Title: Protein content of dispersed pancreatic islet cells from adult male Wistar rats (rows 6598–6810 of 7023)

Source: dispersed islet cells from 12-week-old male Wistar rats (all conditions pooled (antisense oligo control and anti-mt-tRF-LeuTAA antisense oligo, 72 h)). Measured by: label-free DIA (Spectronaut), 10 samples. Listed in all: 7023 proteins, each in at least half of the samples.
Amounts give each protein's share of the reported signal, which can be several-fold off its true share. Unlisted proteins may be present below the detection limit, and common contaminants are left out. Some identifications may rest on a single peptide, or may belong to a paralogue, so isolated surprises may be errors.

6598. Mon1b – Vacuolar fusion protein MON1 homolog — 1 ppm
6599. Usp36 – Ubiquitin-specific peptidase 36 — 1 ppm
6600. Rai1 – Retinoic acid-induced 1 — 1 ppm
6601. Ptrh1 – Peptidyl-tRNA hydrolase 1 homolog — 1 ppm
6602. RT1-M3-1 – RT1 class Ib, locus M3, gene 1 — 1 ppm
6603. Col6a5 – Collagen type VI alpha 5 chain — 1 ppm
6604. A0A0G2K0U9 – Uncharacterized protein — 1 ppm
6605. Dab2 – Disabled homolog 2 — 1 ppm
6606. Chst12 – Carbohydrate sulfotransferase — 1 ppm
6607. Alkbh1 – AlkB homolog 1, histone H2A dioxygenase — 1 ppm
6608. Bbs7 – Bardet-Biedl syndrome 7 protein homolog — 1 ppm
6609. Bod1l1 – Biorientation of chromosomes in cell division 1-like 1 — 1 ppm
6610. Ptprz1 – Receptor-type tyrosine-protein phosphatase zeta — 1 ppm
6611. Lin9 – Lin-9 DREAM MuvB core complex component — 0.99 ppm
6612. Pja1 – LOC683077 protein — 0.99 ppm
6613. Zfp629 – Zinc finger protein 629 — 0.99 ppm
6614. Sfn – Stratifin — 0.99 ppm
6615. Phldb1 – Pleckstrin homology-like domain family B member 1 — 0.99 ppm
6616. Spry4 – Sprouty RTK signaling antagonist 4 — 0.99 ppm
6617. Muc6 – Mucin 6, oligomeric mucus/gel-forming — 0.99 ppm
6618. Mettl15 – Methyltransferase-like 15 — 0.98 ppm
6619. Kit – Mast/stem cell growth factor receptor — 0.98 ppm
6620. Zfp37 – Zinc finger protein 37 — 0.98 ppm
6621. Tgfb2 – Transforming growth factor beta-2 proprotein — 0.98 ppm
6622. Serinc3 – Serine incorporator 3 — 0.98 ppm
6623. Pex12 – Peroxisome assembly protein 12 — 0.97 ppm
6624. Trim44 – Tripartite motif-containing protein 44 — 0.97 ppm
6625. Gipc2 – PDZ domain-containing protein GIPC2 — 0.97 ppm
6626. Tor4a – Torsin-4A — 0.97 ppm
6627. Tspyl1 – TSPY-like 1 — 0.96 ppm
6628. Tnrc6a – Trinucleotide repeat-containing adaptor 6A — 0.96 ppm
6629. Tcf20 – Transcription factor 20 — 0.95 ppm
6630. Slc12a8 – Solute carrier family 12 member 8 — 0.95 ppm
6631. LOC134478918 – DEXD/H-box helicase 60 — 0.95 ppm
6632. Timmdc1 – Complex I assembly factor TIMMDC1, mitochondrial — 0.95 ppm
6633. Churc1 – Protein Churchill — 0.95 ppm
6634. Psd – PH and SEC7 domain-containing protein 1 — 0.94 ppm
6635. Mpeg1 – Macrophage-expressed gene 1 protein — 0.94 ppm
6636. Nefm – Neurofilament medium polypeptide — 0.94 ppm
6637. Senp1 – SUMO-specific peptidase 1 — 0.94 ppm
6638. Fads1 – Acyl-CoA (8-3)-desaturase — 0.94 ppm
6639. Ssh2 – Slingshot homolog 2 (Drosophila) (Predicted) — 0.94 ppm
6640. Rps6kb2 – Ribosomal protein S6 kinase — 0.94 ppm
6641. Mdc1 – Mediator of DNA damage checkpoint protein 1 — 0.94 ppm
6642. Gbp5 – Guanylate-binding protein 5 — 0.94 ppm
6643. Cers1 – Ceramide synthase 1 — 0.94 ppm
6644. Gprc5b – G protein-coupled receptor, class C, group 5, member B — 0.94 ppm
6645. Nfat5 – Nuclear factor of-activated T-cells 5 — 0.94 ppm
6646. Qki – KH domain-containing RNA-binding protein QKI — 0.94 ppm
6647. Mtmr12 – Myotubularin-related protein 12 — 0.94 ppm
6648. Slc35a2 – RCG22880, isoform CRA_a — 0.93 ppm
6649. Nkiras1 – NFKB inhibitor interacting Ras-like protein 1 (Predicted), isoform CRA_a — 0.93 ppm
6650. Cenpe – Centromere protein E — 0.93 ppm
6651. Shank2 – SH3 and multiple ankyrin repeat domains protein 2 — 0.93 ppm
6652. Slc7a14 – Solute carrier family 7, member 14 — 0.93 ppm
6653. Fam151b – Fam151b protein — 0.92 ppm
6654. Dcun1d3 – DCN1-like protein 3 — 0.92 ppm
6655. Urb1 – URB1 ribosome biogenesis homolog — 0.92 ppm
6656. Ankrd39 – Ankyrin repeat domain 39 — 0.92 ppm
6657. Faxc – Failed axon connections homolog — 0.91 ppm
6658. Cela2a – Chymotrypsin-like elastase family member 2A — 0.9 ppm
6659. Mrpl52 – 39S ribosomal protein L52, mitochondrial — 0.9 ppm
6660. Zbtb7b – Zinc finger and BTB domain-containing 7B — 0.9 ppm
6661. Ophn1 – Oligophrenin-1 — 0.9 ppm
6662. Cdan1 – Codanin 1 — 0.89 ppm
6663. Tubal3 – Tubulin alpha chain — 0.89 ppm
6664. Klhl32 – Kelch-like family member 32 — 0.89 ppm
6665. Bod1 – Biorientation of chromosomes in cell division protein 1 — 0.89 ppm
6666. Fcf1 – FCF1 rRNA-processing protein — 0.89 ppm
6667. Bmt2 – S-adenosylmethionine sensor upstream of mTORC1 — 0.89 ppm
6668. Gsdme – Gasdermin E — 0.89 ppm
6669. Nkrf – NFKB-repressing factor — 0.88 ppm
6670. Xpo6 – Exportin 6 — 0.88 ppm
6671. Cacul1 – CDK2-associated and cullin domain-containing protein 1 — 0.88 ppm
6672. Extl2 – Exostoses (Multiple)-like 2, isoform CRA_a — 0.88 ppm
6673. Lipt2 – Putative lipoyltransferase 2, mitochondrial — 0.88 ppm
6674. Setdb1 – SET domain bifurcated histone lysine methyltransferase 1 — 0.88 ppm
6675. Tnfrsf13b – TNF receptor superfamily member 13B — 0.87 ppm
6676. Icmt – Protein-S-isoprenylcysteine O-methyltransferase — 0.87 ppm
6677. Purb – Transcriptional activator protein Pur-beta — 0.87 ppm
6678. Lysmd2 – LysM domain-containing 2 — 0.87 ppm
6679. Slc35c1 – Solute carrier family 35 member C1 — 0.87 ppm
6680. Plekha7 – Pleckstrin homology domain-containing A7 — 0.86 ppm
6681. Dtx3 – E3 ubiquitin-protein ligase — 0.86 ppm
6682. Wdr89 – WD repeat-containing protein 89 — 0.86 ppm
6683. Tbxas1 – Thromboxane-A synthase — 0.86 ppm
6684. Cwc25 – CWC25 spliceosome-associated protein homolog — 0.86 ppm
6685. Tomm6 — 0.86 ppm
6686. Tmem143 – Transmembrane protein 143 — 0.86 ppm
6687. Aamdc – Adipogenesis-associated, Mth938 domain-containing — 0.85 ppm
6688. Ninj1 – Ninjurin-1 — 0.85 ppm
6689. Tbc1d7 – TBC1 domain family member 7 — 0.85 ppm
6690. Tubgcp6 – Tubulin, gamma complex-associated protein 6 — 0.85 ppm
6691. Tank – TRAF family member-associated NFKB activator — 0.84 ppm
6692. Slc17a5 – Sialin — 0.84 ppm
6693. Ube2j1 – Ubiquitin-conjugating enzyme E2, J1 — 0.84 ppm
6694. Hmgcs1 – Hydroxymethylglutaryl-CoA synthase, cytoplasmic — 0.84 ppm
6695. Frrs1l – DOMON domain-containing protein FRRS1L — 0.84 ppm
6696. Rpp40 – Ribonuclease P protein subunit p40 — 0.84 ppm
6697. Tnk1 – Tyrosine kinase, non-receptor, 1 — 0.84 ppm
6698. Olfm1 – Noelin — 0.83 ppm
6699. Cpm – Carboxypeptidase M — 0.83 ppm
6700. Ripk3 – Receptor-interacting serine/threonine-protein kinase 3 — 0.83 ppm
6701. Ube2s – Ubiquitin-conjugating enzyme E2 S — 0.83 ppm
6702. Mad2l1bp – MAD2L1-binding protein — 0.83 ppm
6703. Nek1 – NIMA-related kinase 1 — 0.83 ppm
6704. Sptb – Spectrin beta chain — 0.83 ppm
6705. Ybey – Similar to RIKEN cDNA A130042E20 — 0.82 ppm
6706. Chst5 – Sulfotransferase — 0.82 ppm
6707. Syt17 – Synaptotagmin-17 — 0.82 ppm
6708. Unc13a/Unc13b/Unc13c – Protein unc-13 homolog A — 0.82 ppm
6709. C2cd4a – C2 calcium-dependent domain-containing 4A — 0.82 ppm
6710. Tut4 – Terminal uridylyl transferase 4 — 0.81 ppm
6711. Ankrd49 – Ankrd49 protein — 0.81 ppm
6712. Rnf149 – Ring finger protein 149 — 0.81 ppm
6713. Gtf3c6 – General transcription factor 3C subunit 6 — 0.81 ppm
6714. Unc5b – Netrin receptor UNC5B — 0.8 ppm
6715. Alkbh8 – Alkylated DNA repair protein alkB homolog 8 — 0.8 ppm
6716. Lama3 – Uncharacterized protein — 0.8 ppm
6717. Mapk8ip3 – C-Jun-amino-terminal kinase-interacting protein 3 — 0.8 ppm
6718. Snx11 – Sorting nexin 11 — 0.79 ppm
6719. Dusp12 – Dual specificity protein phosphatase 12 — 0.79 ppm
6720. Ttc3 – E3 ubiquitin-protein ligase TTC3 — 0.79 ppm
6721. Mpnd – MPN domain-containing — 0.79 ppm
6722. Gp2 – Pancreatic secretory granule membrane major glycoprotein GP2 — 0.79 ppm
6723. Gtf2h4 – General transcription factor IIH subunit 4 — 0.79 ppm
6724. Pex2 – Peroxisome biogenesis factor 2 — 0.79 ppm
6725. Dab1 – Disabled homolog 1 — 0.78 ppm
6726. Meak7 – MTOR-associated protein, eak-7 homolog — 0.78 ppm
6727. Plcg2 – 1-phosphatidylinositol 4,5-bisphosphate phosphodiesterase gamma-2 — 0.78 ppm
6728. Snph – Syntaphilin — 0.78 ppm
6729. Ammecr1 – AMMECR nuclear protein 1 — 0.78 ppm
6730. Pnisr – PNN-interacting serine and arginine-rich protein — 0.78 ppm
6731. Wdr19 – WD repeat domain 19 — 0.77 ppm
6732. Mrpl33 – 39S ribosomal protein L33, mitochondrial — 0.77 ppm
6733. Mphosph6 – LOC686999 protein — 0.77 ppm
6734. Cdc42se2 – CDC42 small effector protein 2 — 0.76 ppm
6735. Gpat3 – Glycerol-3-phosphate acyltransferase 3 — 0.76 ppm
6736. Slc9a9 – Sodium/hydrogen exchanger 9 — 0.76 ppm
6737. Aven – Apoptosis and caspase activation inhibitor — 0.76 ppm
6738. Sat2 – Spermidine/spermine N1-acetyl transferase 2 (Predicted), isoform CRA_a — 0.76 ppm
6739. Taf11 – Transcription initiation factor TFIID subunit 11 — 0.75 ppm
6740. Sdhaf1 – Succinate dehydrogenase assembly factor 1, mitochondrial — 0.74 ppm
6741. Tmem129 – Tmem129 protein — 0.74 ppm
6742. Zmynd11 – Zinc finger, MYND-type-containing 11 — 0.74 ppm
6743. Sgk2 – Serine/threonine-protein kinase Sgk2 — 0.74 ppm
6744. Ahdc1 – AT hook, DNA-binding motif,-containing 1 — 0.74 ppm
6745. Ccdc112 – Coiled-coil domain-containing 112 — 0.73 ppm
6746. Mtss2 – MTSS I-BAR domain-containing 2 — 0.73 ppm
6747. Kctd14 – Potassium channel tetramerization domain-containing 14 — 0.73 ppm
6748. Tnip2 – TNFAIP3-interacting protein 2 — 0.72 ppm
6749. Camk2a – Calcium/calmodulin-dependent protein kinase type II subunit alpha — 0.72 ppm
6750. Fars2 – Phenylalanine--tRNA ligase, mitochondrial — 0.72 ppm
6751. Ltbp3 – Latent-transforming growth factor beta-binding protein 3 — 0.72 ppm
6752. Purg – Purine-rich element-binding protein G — 0.72 ppm
6753. Trak1 – Similar to 106 kDa O-GlcNAc transferase-interacting protein (Predicted), isoform CRA_a — 0.72 ppm
6754. Ptcd2 – Pentatricopeptide repeat-containing protein 2, mitochondrial — 0.72 ppm
6755. Rtkn – Rhotekin — 0.72 ppm
6756. Fbxw11 – F-box and WD repeat domain-containing 11 — 0.72 ppm
6757. Wdr3 – WD repeat domain 3 — 0.71 ppm
6758. Mmp13 – Collagenase 3 — 0.71 ppm
6759. Acp5 – Tartrate-resistant acid phosphatase type 5 — 0.71 ppm
6760. Msl1 – MSL complex subunit 1 — 0.71 ppm
6761. LOC100912585 – Mitogen-activated protein kinase — 0.71 ppm
6762. Smtn – RCG35999, isoform CRA_a — 0.71 ppm
6763. Wdr73 – Neuromedin B (Predicted), isoform CRA_d — 0.7 ppm
6764. Chrac1 – Chromatin accessibility complex 1 (Predicted), isoform CRA_b — 0.7 ppm
6765. Elmod2 – ELMO domain-containing 2 — 0.7 ppm
6766. Rel – REL proto-oncogene, NF-kB subunit — 0.69 ppm
6767. Pecam1 – Platelet endothelial cell adhesion molecule — 0.69 ppm
6768. Kmt2a – Histone-lysine N-methyltransferase — 0.69 ppm
6769. Caap1 – Caspase activity and apoptosis inhibitor 1 — 0.69 ppm
6770. Slc25a32 – Slc25a32 protein — 0.69 ppm
6771. Bicd2 – BICD cargo adaptor 2 — 0.68 ppm
6772. Arl14ep – ARL14 effector protein — 0.68 ppm
6773. Pias2 – E3 SUMO-protein ligase PIAS2 — 0.68 ppm
6774. Arhgap44 – Rho GTPase-activating protein 44 — 0.68 ppm
6775. N4bp1 – Nedd4-binding protein 1 — 0.68 ppm
6776. Dnajb14 – DnaJ heat shock protein family (Hsp40) member B14 — 0.68 ppm
6777. Psen2 – Presenilin-2 — 0.67 ppm
6778. Cpb1 – Carboxypeptidase B — 0.67 ppm
6779. Stambpl1 – LOC687696 protein — 0.67 ppm
6780. Gmfg – Glia maturation factor gamma — 0.67 ppm
6781. Ndufc1 – Complex I-KFYI — 0.66 ppm
6782. Cdk19 – Cell division cycle 2-like 6 (CDK8-like) (Predicted), isoform CRA_c — 0.66 ppm
6783. A3galt2 – Alpha-1,3-galactosyltransferase 2 — 0.66 ppm
6784. Arrdc1 – Arrestin domain-containing protein 1 — 0.66 ppm
6785. Repin1 – DNA-binding protein REPIN1 — 0.66 ppm
6786. Zg16 – Zymogen granule membrane protein 16 — 0.65 ppm
6787. Otud7b – Ubiquitinyl hydrolase 1 — 0.65 ppm
6788. Snrk – SNF-related serine/threonine-protein kinase — 0.65 ppm
6789. Rp9 – RP9, pre-mRNA-splicing factor — 0.65 ppm
6790. Tnfaip3 – Ubiquitinyl hydrolase 1 — 0.65 ppm
6791. Isl2/Isl1 – Insulin gene enhancer protein ISL-2 — 0.65 ppm
6792. Gpr180 – G protein-coupled receptor 180 — 0.64 ppm
6793. Med9 – Mediator of RNA polymerase II transcription subunit 9 — 0.64 ppm
6794. Rab15 – Ras-related protein Rab-15 — 0.64 ppm
6795. Pcgf2 – Pcgf2 protein — 0.64 ppm
6796. Gadd45gip1 – Large ribosomal subunit protein mL64 — 0.64 ppm
6797. Cep41 – Centrosomal protein of 41 kDa — 0.64 ppm
6798. Acsf2 – Medium-chain acyl-CoA ligase ACSF2, mitochondrial — 0.63 ppm
6799. Txnrd3 – Thioredoxin-disulfide reductase — 0.63 ppm
6800. Mapk13 – Mitogen-activated protein kinase 13 — 0.63 ppm
6801. Crcp – DNA-directed RNA polymerase III subunit RPC9 — 0.63 ppm
6802. Fas – Tumor necrosis factor receptor superfamily member 6 — 0.63 ppm
6803. Slc16a1 – Monocarboxylate transporter 1 — 0.63 ppm
6804. Plekha1 – Pleckstrin homology domain-containing A1 — 0.62 ppm
6805. Trim65 – Tripartite motif-containing 65 — 0.62 ppm
6806. LOC683674 – Similar to Protein C7orf26 homolog — 0.62 ppm
6807. Gas2 – Growth arrest-specific 2 — 0.62 ppm
6808. Brix1 – Ribosome biogenesis protein BRX1 homolog — 0.61 ppm
6809. Fhod1 – Formin homology 2 domain-containing 1 — 0.61 ppm
6810. Pex26 – Peroxisomal biogenesis factor 26 — 0.61 ppm